3-dehydrosphinganine reductase (CHLRE_17g702750v5) in Chlamydomonas reinhardtii

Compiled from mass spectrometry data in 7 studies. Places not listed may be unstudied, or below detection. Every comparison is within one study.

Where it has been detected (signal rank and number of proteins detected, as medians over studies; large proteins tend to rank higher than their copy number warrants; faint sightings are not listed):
• cultured cells; no. 1500 of 3000 (5 studies, 1100 to 4000)

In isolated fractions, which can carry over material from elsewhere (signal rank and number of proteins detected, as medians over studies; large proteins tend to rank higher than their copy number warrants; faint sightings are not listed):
• cultured cells, lipid droplets; no. 35 of 390 (1 study)

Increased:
• high light for 24 h vs normal light, in Chlamydomonas reinhardtii cells grown photoautotrophically in TP medium (strains CC-124, CC-125 and CC-4375 IFT46::YFP): 2.5-fold (n=12)